LOC360919 (similar to alpha-fetoprotein) in Rattus norvegicus

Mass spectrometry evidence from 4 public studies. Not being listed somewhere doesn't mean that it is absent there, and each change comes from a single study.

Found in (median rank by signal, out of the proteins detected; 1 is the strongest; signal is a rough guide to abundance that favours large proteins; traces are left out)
- cerebrospinal fluid: no. 200 of 990 (1 study)
- right atrium: no. 2400 of 5700 (1 study)
- left atrium: no. 2500 of 5600 (1 study)
- right ventricle: no. 3100 of 5300 (1 study)
- left ventricle: no. 3200 of 5400 (1 study)
- neurointermediate lobe of pituitary: no. 4200 of 7400 (2 studies, 4100 to 4300)

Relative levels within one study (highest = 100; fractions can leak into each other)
- left atrium 100, right atrium 95, right ventricle 55, left ventricle 43

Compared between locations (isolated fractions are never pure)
- left atrium vs left ventricle — heart tissue of rats — 2.2x higher (n=3)
- right atrium vs right ventricle — heart tissue of rats — 1.7x higher (n=3)